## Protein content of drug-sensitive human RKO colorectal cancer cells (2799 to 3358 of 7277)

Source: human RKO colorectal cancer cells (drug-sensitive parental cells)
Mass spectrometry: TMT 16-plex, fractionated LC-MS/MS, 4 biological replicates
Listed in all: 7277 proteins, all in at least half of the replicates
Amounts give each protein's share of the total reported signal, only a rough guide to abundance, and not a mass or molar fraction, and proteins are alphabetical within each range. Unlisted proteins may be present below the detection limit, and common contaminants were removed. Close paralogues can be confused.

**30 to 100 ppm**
AADAT (Kynurenine/alpha-aminoadipate aminotransferase, mitochondrial)
ABL1 (Tyrosine-protein kinase ABL1)
ACOT13 (Acyl-coenzyme A thioesterase 13)
ACOT2 (Acyl-coenzyme A thioesterase 2, mitochondrial)
ACSS2 (Acetyl-coenzyme A synthetase, cytoplasmic)
ACTG1 (Actin, cytoplasmic 2)
ACTR1B (Beta-centractin)
ADD1 (Alpha-adducin)
ADGRE5 (Adhesion G protein-coupled receptor E5)
ADO (2-aminoethanethiol dioxygenase)
ADPGK (ADP-dependent glucokinase)
AKAP12 (A-kinase anchor protein 12)
AKAP17A (A-kinase anchor protein 17A)
ALAD (Delta-aminolevulinic acid dehydratase)
ANKHD1 (Ankyrin repeat and KH domain-containing protein 1)
ANKMY2 (Ankyrin repeat and MYND domain-containing protein 2)
AP2S1 (AP-2 complex subunit sigma)
AP3D1 (AP-3 complex subunit delta-1)
APOO (MICOS complex subunit MIC26)
ARAP1 (Arf-GAP with Rho-GAP domain, ANK repeat and PH domain-containing protein 1)
ARFGEF2 (Brefeldin A-inhibited guanine nucleotide-exchange protein 2)
ARHGAP17 (Rho GTPase-activating protein 17)
ARHGEF28 (Rho guanine nucleotide exchange factor 28)
ARMC1 (Armadillo repeat-containing protein 1)
ARPIN (Arpin)
ASAP1 (Arf-GAP with SH3 domain, ANK repeat and PH domain-containing protein 1)
ASL (Argininosuccinate lyase)
ATP5ME (ATP synthase F(0) complex subunit e, mitochondrial)
ATP5MJ (ATP synthase F(0) complex subunit j, mitochondrial)
ATP5MK (ATP synthase F(0) complex subunit k, mitochondrial)
ATP6AP2 (Renin receptor)
BABAM2 (BRISC and BRCA1-A complex member 2)
BCAS2 (Pre-mRNA-splicing factor SPF27)
BCKDK (Branched-chain alpha-ketoacid dehydrogenase kinase)
BDH2 (Dehydrogenase/reductase SDR family member 6)
BLTP3A (Bridge-like lipid transfer protein family member 3A)
BMI1 (Polycomb complex protein BMI-1)
BRD3 (Bromodomain-containing protein 3)
BRD7 (Bromodomain-containing protein 7)
BUD31 (Protein BUD31 homolog)
C11orf68 (UPF0696 protein C11orf68)
C1orf174 (UPF0688 protein C1orf174)
C8orf33 (UPF0488 protein C8orf33)
CAMSAP3 (Calmodulin-regulated spectrin-associated protein 3)
CARHSP1 (Calcium-regulated heat-stable protein 1)
CASP3 (Caspase-3)
CBR3 (Carbonyl reductase [NADPH] 3)
CBX8 (Chromobox protein homolog 8)
CCDC127 (Coiled-coil domain-containing protein 127)
CCNB1 (G2/mitotic-specific cyclin-B1)
CCS (Copper chaperone for superoxide dismutase)
CCZ1B (Vacuolar fusion protein CCZ1 homolog B)
CDC27 (Cell division cycle protein 27 homolog)
CDCA8 (Borealin)
CDK4 (Cyclin-dependent kinase 4)
CDK5RAP3 (CDK5 regulatory subunit-associated protein 3)
CGGBP1 (CGG triplet repeat-binding protein 1)
CHD1L (Chromodomain-helicase-DNA-binding protein 1-like)
CHID1 (Chitinase domain-containing protein 1)
CHLSN (Protein cholesin)
CHMP6 (Charged multivesicular body protein 6)
CHRAC1 (Chromatin accessibility complex protein 1)
CLASP2 (CLIP-associating protein 2)
CLCN7 (H(+)/Cl(-) exchange transporter 7)
CLEC11A (C-type lectin domain family 11 member A)
COASY (Bifunctional coenzyme A synthase)
COG1 (Conserved oligomeric Golgi complex subunit 1)
CORO1A (Coronin-1A)
COX20 (Cytochrome c oxidase assembly protein COX20, mitochondrial)
COX7B (Cytochrome c oxidase subunit 7B, mitochondrial)
CPD (Carboxypeptidase D)
CRTAP (Cartilage-associated protein)
CTCF (Transcriptional repressor CTCF)
CTH (Cystathionine gamma-lyase)
CTPS2 (CTP synthase 2)
CTSZ (Cathepsin Z)
DAXX (Death domain-associated protein 6)
DBR1 (Lariat debranching enzyme)
DCTPP1 (dCTP pyrophosphatase 1)
DHFR (Dihydrofolate reductase)
DHPS (Deoxyhypusine synthase)
DHX33 (ATP-dependent RNA helicase DHX33)
DIAPH2 (Protein diaphanous homolog 2)
DLGAP4 (Disks large-associated protein 4)
DLGAP5 (Disks large-associated protein 5)
DNAJB11 (DnaJ homolog subfamily B member 11)
DNAJC5 (DnaJ homolog subfamily C member 5)
DOCK11 (Dedicator of cytokinesis protein 11)
DSP (Desmoplakin)
DUS2 (tRNA-dihydrouridine(20) synthase [NAD(P)+]-like)
DYNLRB1 (Dynein light chain roadblock-type 1)
EBAG9 (Receptor-binding cancer antigen expressed on SiSo cells)
EIF2B2 (Translation initiation factor eIF2B subunit beta)
EIF2B3 (Translation initiation factor eIF2B subunit gamma)
EIF3J (Eukaryotic translation initiation factor 3 subunit J)
EIF4ENIF1 (Eukaryotic translation initiation factor 4E transporter)
ELMO2 (Engulfment and cell motility protein 2)
EMC10 (ER membrane protein complex subunit 10)
EMC6 (ER membrane protein complex subunit 6)
ENDOG (Endonuclease G, mitochondrial)
ERC1 (ELKS/Rab6-interacting/CAST family member 1)
ERCC2 (General transcription and DNA repair factor IIH helicase subunit XPD)
ERGIC1 (Endoplasmic reticulum-Golgi intermediate compartment protein 1)
ESYT2 (Extended synaptotagmin-2)
EXOC3 (Exocyst complex component 3)
EXOC5 (Exocyst complex component 5)
EXOG (Nuclease EXOG, mitochondrial)
EXOSC1 (Exosome complex component CSL4)
EXOSC3 (Exosome complex component RRP40)
FADD (FAS-associated death domain protein)
FASTKD2 (FAST kinase domain-containing protein 2, mitochondrial)
FBXO30 (F-box only protein 30)
FCHO2 (F-BAR domain only protein 2)
FDFT1 (Squalene synthase)
FMNL3 (Formin-like protein 3)
FNBP1L (Formin-binding protein 1-like)
FNBP4 (Formin-binding protein 4)
FNDC3A (Fibronectin type-III domain-containing protein 3A)
FTO (Alpha-ketoglutarate-dependent dioxygenase FTO)
FXN (Frataxin, mitochondrial)
GALNT6 (Polypeptide N-acetylgalactosaminyltransferase 6)
GCFC2 (Intron Large complex component GCFC2)
GHDC (GH3 domain-containing protein)
GINS3 (DNA replication complex GINS protein PSF3)
GLTP (Glycolipid transfer protein)
GLUL (Glutamine synthetase)
GMIP (GEM-interacting protein)
GMPR (GMP reductase 1)
GNA13 (Guanine nucleotide-binding protein subunit alpha-13)
GOLM2 (Protein GOLM2)
GPHN (Gephyrin)
GPX1 (Glutathione peroxidase 1)
GSPT2 (Eukaryotic peptide chain release factor GTP-binding subunit ERF3B)
GTF2B (Transcription initiation factor IIB)
GTF2E1 (General transcription factor IIE subunit 1)
GYG1 (Glycogenin-1)
H2AC21 (Histone H2A type 2-B)
HABP4 (Intracellular hyaluronan-binding protein 4)
HDHD3 (Haloacid dehalogenase-like hydrolase domain-containing protein 3)
HERC4 (Probable E3 ubiquitin-protein ligase HERC4)
HIF1AN (Hypoxia-inducible factor 1-alpha inhibitor)
HIRIP3 (HIRA-interacting protein 3)
HMGN5 (High mobility group nucleosome-binding domain-containing protein 5)
HTT (Huntingtin)
IAH1 (Isoamyl acetate-hydrolyzing esterase 1 homolog)
IKBKB (Inhibitor of nuclear factor kappa-B kinase subunit beta)
IKBKG (NF-kappa-B essential modulator)
INPP1 (Inositol polyphosphate 1-phosphatase)
INPPL1 (Phosphatidylinositol 3,4,5-trisphosphate 5-phosphatase 2)
INTS7 (Integrator complex subunit 7)
INTS9 (Integrator complex subunit 9)
IRF3 (Interferon regulatory factor 3)
IRGQ (Immunity-related GTPase family Q protein)
ISG20L2 (Interferon-stimulated 20 kDa exonuclease-like 2)
ITPRID2 (Protein ITPRID2)
JMJD4 (2-oxoglutarate and iron-dependent oxygenase JMJD4)
JMJD6 (Bifunctional arginine demethylase and lysyl-hydroxylase JMJD6)
JPT2 (Jupiter microtubule associated homolog 2)
KIAA1143 (Uncharacterized protein KIAA1143)
KIF1C (Kinesin-like protein KIF1C)
KNSTRN (Small kinetochore-associated protein)
KPNA4 (Importin subunit alpha-3)
KTI12 (Protein KTI12 homolog)
LACTB (Serine beta-lactamase-like protein LACTB, mitochondrial)
LAMC1 (Laminin subunit gamma-1)
LANCL1 (Glutathione S-transferase LANCL1)
LEMD2 (LEM domain-containing protein 2)
LENG8 (Leukocyte receptor cluster member 8)
LLGL1 (Lethal(2) giant larvae protein homolog 1)
LPIN1 (Phosphatidate phosphatase LPIN1)
LRRC41 (Leucine-rich repeat-containing protein 41)
LSS (Lanosterol synthase)
LZIC (Protein LZIC)
MAP2K2 (Dual specificity mitogen-activated protein kinase kinase 2)
MAP7D3 (MAP7 domain-containing protein 3)
MAPK9 (Mitogen-activated protein kinase 9)
MARK3 (MAP/microtubule affinity-regulating kinase 3)
MECR (Enoyl-[acyl-carrier-protein] reductase, mitochondrial)
MED25 (Mediator of RNA polymerase II transcription subunit 25)
MED8 (Mediator of RNA polymerase II transcription subunit 8)
METTL14 (N(6)-adenosine-methyltransferase non-catalytic subunit METTL14)
METTL16 (RNA N(6)-adenosine-methyltransferase METTL16)
MFN1 (Mitofusin-1)
MGAT2 (Alpha-1,6-mannosyl-glycoprotein 2-beta-N-acetylglucosaminyltransferase)
MIA2 (Melanoma inhibitory activity protein 2)
MIOS (GATOR2 complex protein MIOS)
MMAB (Corrinoid adenosyltransferase MMAB)
MNAT1 (CDK-activating kinase assembly factor MAT1)
MORC3 (MORC family CW-type zinc finger protein 3)
MPHOSPH8 (M-phase phosphoprotein 8)
MPI (Mannose-6-phosphate isomerase)
MRPL27 (Large ribosomal subunit protein bL27m)
MRPL28 (Large ribosomal subunit protein bL28m)
MRPL35 (Large ribosomal subunit protein bL35m)
MRPL37 (Large ribosomal subunit protein mL37)
MRPL42 (Large ribosomal subunit protein mL42)
MRPL46 (Large ribosomal subunit protein mL46)
MRPL47 (Large ribosomal subunit protein uL29m)
MRPL51 (Large ribosomal subunit protein mL51)
MRPS18A (Large ribosomal subunit protein mL66)
MTMR6 (Phosphatidylinositol-3,5-bisphosphate 3-phosphatase MTMR6)
MTX1 (Metaxin-1)
MYOF (Myoferlin)
N4BP1 (NEDD4-binding protein 1)
NCDN (Neurochondrin)
NCK1 (SH2/SH3 adapter protein NCK1)
NDUFAB1 (Acyl carrier protein, mitochondrial)
NDUFB6 (NADH dehydrogenase [ubiquinone] 1 beta subcomplex subunit 6)
NDUFC2 (NADH dehydrogenase [ubiquinone] 1 subunit C2)
NDUFS8 (NADH dehydrogenase [ubiquinone] iron-sulfur protein 8, mitochondrial)
NEDD4 (E3 ubiquitin-protein ligase NEDD4)
NFYC (Nuclear transcription factor Y subunit gamma)
NIPBL (Nipped-B-like protein)
NMI (N-myc-interactor)
NOMO1 (BOS complex subunit NOMO1)
NOP9 (Nucleolar protein 9)
NOPCHAP1 (NOP protein chaperone 1)
NPEPL1 (Probable aminopeptidase NPEPL1)
NPTN (Neuroplastin)
NR2C2AP (Nuclear receptor 2C2-associated protein)
NRBP1 (Nuclear receptor-binding protein)
NSRP1 (Nuclear speckle splicing regulatory protein 1)
NT5C3A (Cytosolic 5'-nucleotidase 3A)
NUDCD2 (NudC domain-containing protein 2)
OAS3 (2'-5'-oligoadenylate synthase 3)
OSBPL2 (Oxysterol-binding protein-related protein 2)
OTUD4 (OTU domain-containing protein 4)
PACSIN3 (Protein kinase C and casein kinase substrate in neurons protein 3)
PAM16 (Mitochondrial import inner membrane translocase subunit TIM16)
PANK2 (Pantothenate kinase 2, mitochondrial)
PATL1 (Protein PAT1 homolog 1)
PAXBP1 (PAX3- and PAX7-binding protein 1)
PAXX (Protein PAXX)
PBDC1 (Protein PBDC1)
PDCD10 (Programmed cell death protein 10)
PDF (Peptide deformylase, mitochondrial)
PDXP (Chronophin)
PEX14 (Peroxisomal membrane protein PEX14)
PFKFB2 (6-phosphofructo-2-kinase/fructose-2,6-bisphosphatase 2)
PGRMC2 (Membrane-associated progesterone receptor component 2)
PIN1 (Peptidyl-prolyl cis-trans isomerase NIMA-interacting 1)
PITHD1 (PITH domain-containing protein 1)
PKN1 (Serine/threonine-protein kinase N1)
PLEK2 (Pleckstrin-2)
PLXNB2 (Plexin-B2)
PML (Protein PML)
PNISR (Arginine/serine-rich protein PNISR)
PNKP (Bifunctional polynucleotide phosphatase/kinase)
PNPLA6 (Patatin-like phospholipase domain-containing protein 6)
POLA1 (DNA polymerase alpha catalytic subunit)
POLE3 (DNA polymerase epsilon subunit 3)
POLR1D (DNA-directed RNA polymerases I and III subunit RPAC2)
POLR1E (DNA-directed RNA polymerase I subunit RPA49)
POLR3F (DNA-directed RNA polymerase III subunit RPC6)
POP7 (Ribonuclease P protein subunit p20)
PPM1B (Protein phosphatase 1B)
PPP2R5E (Serine/threonine-protein phosphatase 2A 56 kDa regulatory subunit epsilon isoform)
PPP3CA (Protein phosphatase 3 catalytic subunit alpha)
PPP4C (Serine/threonine-protein phosphatase 4 catalytic subunit)
PPP6R3 (Serine/threonine-protein phosphatase 6 regulatory subunit 3)
PRCP (Lysosomal Pro-X carboxypeptidase)
PREPL (Prolyl endopeptidase-like)
PRKAA1 (5'-AMP-activated protein kinase catalytic subunit alpha-1)
PRORP (Mitochondrial ribonuclease P catalytic subunit)
PTGFRN (Prostaglandin F2 receptor negative regulator)
RAB11FIP1 (Rab11 family-interacting protein 1)
RAB21 (Ras-related protein Rab-21)
RAB22A (Ras-related protein Rab-22A)
RAB29 (Ras-related protein Rab-7L1)
RAB9A (Ras-related protein Rab-9A)
RACGAP1 (Rac GTPase-activating protein 1)
RAD18 (E3 ubiquitin-protein ligase RAD18)
RALA (Ras-related protein Ral-A)
RAP1GDS1 (Rap1 GTPase-GDP dissociation stimulator 1)
RARS2 (Probable arginine--tRNA ligase, mitochondrial)
RB1CC1 (RB1-inducible coiled-coil protein 1)
RBM6 (RNA-binding protein 6)
RCOR1 (REST corepressor 1)
RER1 (Protein RER1)
RFT1 (Man(5)GlcNAc(2)-PP-dolichol translocation protein RFT1)
RIN1 (Ras and Rab interactor 1)
RMDN3 (Regulator of microtubule dynamics protein 3)
RNASEH2A (Ribonuclease H2 subunit A)
RNF213 (E3 ubiquitin-protein ligase RNF213)
RNF25 (E3 ubiquitin-protein ligase RNF25)
RNF6 (E3 ubiquitin-protein ligase RNF6)
RNGTT (mRNA-capping enzyme)
RPUSD2 (Pseudouridylate synthase RPUSD2)
RTF2 (Replication termination factor 2)
RTKN (Rhotekin)
S100A16 (Protein S100-A16)
SCAMP4 (Secretory carrier-associated membrane protein 4)
SEC24B (Protein transport protein Sec24B)
SF3B4 (Splicing factor 3B subunit 4)
SGPL1 (Sphingosine-1-phosphate lyase 1)
SHTN1 (Shootin-1)
SLC12A4 (Solute carrier family 12 member 4)
SLC16A1 (Monocarboxylate transporter 1)
SLC27A2 (Long-chain fatty acid transport protein 2)
SLC31A1 (High affinity copper uptake protein 1)
SLC38A5 (Sodium-coupled neutral amino acid transporter 5)
SLC39A7 (Zinc transporter SLC39A7)
SLC4A7 (Sodium bicarbonate cotransporter 3)
SMARCD2 (SWI/SNF-related matrix-associated actin-dependent regulator of chromatin subfamily D member 2)
SMG1 (Serine/threonine-protein kinase SMG1)
SMN1 (Survival motor neuron protein)
SORBS3 (Vinexin)
SOWAHC (Ankyrin repeat domain-containing protein SOWAHC)
SP3 (Transcription factor Sp3)
SPCS2 (Signal peptidase complex subunit 2)
SPECC1L (Cytospin-A)
SPIN1 (Spindlin-1)
SPRYD4 (SPRY domain-containing protein 4)
STAM2 (Signal transducing adapter molecule 2)
STAMBP (STAM-binding protein)
STX8 (Syntaxin-8)
SYNGR2 (Synaptogyrin-2)
TAGLN (Transgelin)
TAOK1 (Serine/threonine-protein kinase TAO1)
TAP2 (Antigen peptide transporter 2)
TAX1BP3 (Tax1-binding protein 3)
TBC1D24 (TBC1 domain family member 24)
TCF20 (Transcription factor 20)
TCIRG1 (V-type proton ATPase 116 kDa subunit a 3)
TECR (Very-long-chain enoyl-CoA reductase)
TGS1 (Trimethylguanosine synthase)
TIA1 (Cytotoxic granule associated RNA binding protein TIA1)
TIGAR (Fructose-2,6-bisphosphatase TIGAR)
TIMM29 (Mitochondrial import inner membrane translocase subunit Tim29)
TJAP1 (Tight junction-associated protein 1)
TM9SF4 (Transmembrane 9 superfamily member 4)
TMED7 (Transmembrane emp24 domain-containing protein 7)
TMEM245 (Transmembrane protein 245)
TMEM38B (Trimeric intracellular cation channel type B)
TMEM9 (Proton-transporting V-type ATPase complex assembly regulator TMEM9)
TMLHE (Trimethyllysine dioxygenase, mitochondrial)
TMX3 (Protein disulfide-isomerase TMX3)
TOMM20 (Mitochondrial import receptor subunit TOM20 homolog)
TOX4 (TOX high mobility group box family member 4)
TP53BP2 (Apoptosis-stimulating of p53 protein 2)
TPM3 (Tropomyosin alpha-3 chain)
TPMT (Thiopurine S-methyltransferase)
TRAPPC3 (Trafficking protein particle complex subunit 3)
TRIM56 (E3 ubiquitin-protein ligase TRIM56)
TRRAP (Transformation/transcription domain-associated protein)
TTC27 (Tetratricopeptide repeat protein 27)
TTI1 (TELO2-interacting protein 1 homolog)
TUT7 (Terminal uridylyltransferase 7)
UBE3C (Ubiquitin-protein ligase E3C)
UBR7 (Putative E3 ubiquitin-protein ligase UBR7)
UBXN6 (UBX domain-containing protein 6)
UNC119B (Protein unc-119 homolog B)
UQCC2 (Ubiquinol-cytochrome c reductase complex assembly factor 2)
URB1 (Nucleolar pre-ribosomal-associated protein 1)
URGCP (Up-regulator of cell proliferation)
USE1 (Vesicle transport protein USE1)
UTP23 (rRNA-processing protein UTP23 homolog)
UTP3 (Something about silencing protein 10)
VPS28 (Vacuolar protein sorting-associated protein 28 homolog)
VPS45 (Vacuolar protein sorting-associated protein 45)
VTA1 (Vacuolar protein sorting-associated protein VTA1 homolog)
WASHC5 (WASH complex subunit 5)
WASL (Actin nucleation-promoting factor WASL)
WIZ (Protein Wiz)
WNK2 (Serine/threonine-protein kinase WNK2)
YEATS4 (YEATS domain-containing protein 4)
YES1 (Tyrosine-protein kinase Yes)
YJU2 (Splicing factor YJU2)
YRDC (Threonylcarbamoyl-AMP synthase)
ZC3H7B (Zinc finger CCCH domain-containing protein 7B)
ZMYM3 (Zinc finger MYM-type protein 3)
ZNF330 (Zinc finger protein 330)
ZNF609 (Zinc finger protein 609)
ZNF706 (Zinc finger protein 706)
ZNF830 (Zinc finger protein 830)

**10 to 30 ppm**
ABAT (4-aminobutyrate aminotransferase, mitochondrial)
ABHD14B (Putative protein-lysine deacylase ABHD14B)
AFG2A (ATPase family gene 2 protein homolog A)
ALDH1A2 (Retinal dehydrogenase 2)
AMDHD2 (N-acetylglucosamine-6-phosphate deacetylase)
ANKRD6 (Ankyrin repeat domain-containing protein 6)
ANKZF1 (tRNA endonuclease ANKZF1)
AP3M1 (AP-3 complex subunit mu-1)
APTX (Aprataxin)
ARHGAP12 (Rho GTPase-activating protein 12)
ARHGEF18 (Rho guanine nucleotide exchange factor 18)
ARIH1 (E3 ubiquitin-protein ligase ARIH1)
ARMC10 (Armadillo repeat-containing protein 10)
ASF1A (Histone chaperone ASF1A)
ATG2A (Autophagy-related protein 2 homolog A)
ATP5MF (ATP synthase F(0) complex subunit f, mitochondrial)
BABAM1 (BRISC and BRCA1-A complex member 1)
BAP1 (Ubiquitin carboxyl-terminal hydrolase BAP1)
BST2 (Bone marrow stromal antigen 2)
BUD13 (BUD13 homolog)
C2CD2L (Phospholipid transfer protein C2CD2L)
CACTIN (Splicing factor Cactin)
CAVIN1 (Caveolae-associated protein 1)
CDK7 (Cyclin-dependent kinase 7)
CHEK2 (Serine/threonine-protein kinase Chk2)
CHMP4A (Charged multivesicular body protein 4a)
CIAO1 (Probable cytosolic iron-sulfur protein assembly protein CIAO1)
CMC1 (COX assembly mitochondrial protein homolog)
COA6 (Cytochrome c oxidase assembly factor 6 homolog)
COG4 (Conserved oligomeric Golgi complex subunit 4)
COG5 (Conserved oligomeric Golgi complex subunit 5)
COQ3 (Ubiquinone biosynthesis O-methyltransferase, mitochondrial)
CPPED1 (Serine/threonine-protein phosphatase CPPED1)
CTU2 (Cytoplasmic tRNA 2-thiolation protein 2)
CUTC (Copper homeostasis protein cutC homolog)
DAG1 (Dystroglycan 1)
DDX28 (Probable ATP-dependent RNA helicase DDX28)
DERL1 (Derlin-1)
DMAC2 (Distal membrane-arm assembly complex protein 2)
DNAJC10 (DnaJ homolog subfamily C member 10)
EEF2K (Eukaryotic elongation factor 2 kinase)
EIF4E2 (Eukaryotic translation initiation factor 4E type 2)
ELOC (Elongin-C)
ESS2 (Splicing factor ESS-2 homolog)
EXOC6B (Exocyst complex component 6B)
FAM169A (Soluble lamin-associated protein of 75 kDa)
FOCAD (Focadhesin)
FPGS (Folylpolyglutamate synthase, mitochondrial)
FUNDC2 (FUN14 domain-containing protein 2)
GALNT2 (Polypeptide N-acetylgalactosaminyltransferase 2)
GCAT (2-amino-3-ketobutyrate coenzyme A ligase, mitochondrial)
GCC2 (GRIP and coiled-coil domain-containing protein 2)
GGA3 (ADP-ribosylation factor-binding protein GGA3)
GLB1 (Beta-galactosidase)
GLRX5 (Glutaredoxin-related protein 5, mitochondrial)
GMPPB (Mannose-1-phosphate guanylyltransferase catalytic subunit beta)
GOLGA7 (Golgin subfamily A member 7)
GOPC (Golgi-associated PDZ and coiled-coil motif-containing protein)
GRK2 (Beta-adrenergic receptor kinase 1)
HACL1 (2-hydroxyacyl-CoA lyase 1)
HEATR3 (HEAT repeat-containing protein 3)
HEBP2 (Heme-binding protein 2)
HELZ (Probable helicase with zinc finger domain)
HGH1 (Protein HGH1 homolog)
HMCES (Abasic site processing protein HMCES)
HOMER3 (Homer protein homolog 3)
INTS12 (Integrator complex subunit 12)
JUNB (Transcription factor JunB)
KIAA1217 (Sickle tail protein homolog)
KIAA1671 (Uncharacterized protein KIAA1671)
KIF14 (Kinesin-like protein KIF14)
LDLR (Low-density lipoprotein receptor)
LNPEP (Leucyl-cystinyl aminopeptidase)
LONP2 (Lon protease homolog 2, peroxisomal)
LRRC8E (Volume-regulated anion channel subunit LRRC8E)
LSM1 (U6 snRNA-associated Sm-like protein LSm1)
LTV1 (Protein LTV1 homolog)
LYRM7 (Complex III assembly factor LYRM7)
MACROD1 (ADP-ribose glycohydrolase MACROD1)
MAP3K20 (Mitogen-activated protein kinase kinase kinase 20)
MCRIP2 (MAPK regulated corepressor interacting protein 2)
MGST1 (Microsomal glutathione S-transferase 1)
MICU2 (Calcium uptake protein 2, mitochondrial)
MMGT1 (ER membrane protein complex subunit 5)
MMP14 (Matrix metalloproteinase-14)
MMS19 (MMS19 nucleotide excision repair protein homolog)
MMTAG2 (Multiple myeloma tumor-associated protein 2)
MRPL40 (Large ribosomal subunit protein mL40)
MTMR2 (Phosphatidylinositol-3,5-bisphosphate 3-phosphatase MTMR2)
MVB12B (Multivesicular body subunit 12B)
MYL6B (Myosin light chain 6B)
NADSYN1 (Glutamine-dependent NAD(+) synthetase)
NAGA (Alpha-N-acetylgalactosaminidase)
NARS2 (Asparaginyl-tRNA synthetase)
NBAS (NBAS subunit of NRZ tethering complex)
NCS1 (Neuronal calcium sensor 1)
NDC80 (Kinetochore protein NDC80 homolog)
NDUFA7 (NADH dehydrogenase [ubiquinone] 1 alpha subcomplex subunit 7)
NEPRO (Nucleolus and neural progenitor protein)
NOA1 (Nitric oxide-associated protein 1)
NUCB2 (Nucleobindin-2)
NUCKS1 (Nuclear ubiquitous casein and cyclin-dependent kinase substrate 1)
NUSAP1 (Nucleolar and spindle-associated protein 1)
PALD1 (Paladin)
PHAX (Phosphorylated adapter RNA export protein)
PHF8 (Histone lysine demethylase PHF8)
PIK3C3 (Phosphatidylinositol 3-kinase catalytic subunit type 3)
PIK3R2 (Phosphatidylinositol 3-kinase regulatory subunit beta)
PIK3R4 (Phosphoinositide 3-kinase regulatory subunit 4)
PIP4K2B (Phosphatidylinositol 5-phosphate 4-kinase type-2 beta)
PNO1 (RNA-binding protein PNO1)
POFUT1 (GDP-fucose protein O-fucosyltransferase 1)
POLE (DNA polymerase epsilon catalytic subunit A)
POLR2G (DNA-directed RNA polymerase II subunit RPB7)
PPP4R1 (Serine/threonine-protein phosphatase 4 regulatory subunit 1)
PRCC (Proline-rich protein PRCC)
PRKD2 (Serine/threonine-protein kinase D2)
PRXL2A (Peroxiredoxin-like 2A)
PTDSS2 (Phosphatidylserine synthase 2)
RAB11FIP5 (Rab11 family-interacting protein 5)
RAB24 (Ras-related protein Rab-24)
RABEPK (Rab9 effector protein with kelch motifs)
RANBP6 (Ran-binding protein 6)
RAVER1 (Ribonucleoprotein PTB-binding 1)
RBBP9 (Serine hydrolase RBBP9)
RBM33 (RNA-binding protein 33)
RBM5 (RNA-binding protein 5)
RINT1 (RAD50-interacting protein 1)
RIPK1 (Receptor-interacting serine/threonine-protein kinase 1)
RPE (Ribulose-phosphate 3-epimerase)
RPS27L (Ribosomal protein eS27-like)
RRP36 (Ribosomal RNA processing protein 36 homolog)
SAAL1 (Protein SAAL1)
SAP130 (Histone deacetylase complex subunit SAP130)
SAP30BP (SAP30-binding protein)
SARM1 (NAD(+) hydrolase SARM1)
SARS2 (Serine--tRNA ligase, mitochondrial)
SASS6 (Spindle assembly abnormal protein 6 homolog)
SDF2L1 (Stromal cell-derived factor 2-like protein 1)
SEC11A (Signal peptidase complex catalytic subunit SEC11A)
SERF2 (Small EDRK-rich factor 2)
SF3B5 (Splicing factor 3B subunit 5)
SGTA (Small glutamine-rich tetratricopeptide repeat-containing protein alpha)
SMG9 (Nonsense-mediated mRNA decay factor SMG9)
SMPD4 (Sphingomyelin phosphodiesterase 4)
SNX27 (Sorting nexin-27)
SPAG7 (Sperm-associated antigen 7)
SQLE (Squalene monooxygenase)
SRSF11 (Serine/arginine-rich splicing factor 11)
STARD3NL (STARD3 N-terminal-like protein)
STK26 (Serine/threonine-protein kinase 26)
STXBP3 (Syntaxin-binding protein 3)
SYPL1 (Synaptophysin-like protein 1)
SZRD1 (SUZ RNA-binding domain-containing)
TFB1M (Dimethyladenosine transferase 1, mitochondrial)
TIMELESS (Protein timeless homolog)
TIMM10 (Mitochondrial import inner membrane translocase subunit Tim10)
TIMM13 (Mitochondrial import inner membrane translocase subunit Tim13)
TIMM17B (Mitochondrial import inner membrane translocase subunit Tim17-B)
TMEM161A (Transmembrane protein 161A)
TMEM70 (Transmembrane protein 70, mitochondrial)
TNFRSF10A (Tumor necrosis factor receptor superfamily member 10A)
TP53RK (EKC/KEOPS complex subunit TP53RK)
TRAPPC5 (Trafficking protein particle complex subunit 5)
TRIM26 (Tripartite motif-containing protein 26)
TRIM32 (E3 ubiquitin-protein ligase TRIM32)
TRIM33 (E3 ubiquitin-protein ligase TRIM33)
TSR2 (Pre-rRNA-processing protein TSR2 homolog)
TTC9C (Tetratricopeptide repeat protein 9C)
TXN2 (Thioredoxin, mitochondrial)
TXNL4A (Thioredoxin-like protein 4A)
UBE2Z (Ubiquitin-conjugating enzyme E2 Z)
UIMC1 (BRCA1-A complex subunit RAP80)
UQCRH (Cytochrome b-c1 complex subunit 6, mitochondrial)
USP8 (Ubiquitin carboxyl-terminal hydrolase 8)
VAMP7 (Vesicle-associated membrane protein 7)
WASH2P (WAS protein family homolog 2)
WDCP (WD repeat and coiled-coil-containing protein)
ZBTB11 (Zinc finger and BTB domain-containing protein 11)
ZC3H8 (Zinc finger CCCH domain-containing protein 8)
ZC3HC1 (Zinc finger C3HC-type protein 1)
ZFP36L1 (mRNA decay activator protein ZFP36L1)
ZFPL1 (Zinc finger protein-like 1)
ZNF787 (Zinc finger protein 787)
ZNRD2 (Protein ZNRD2)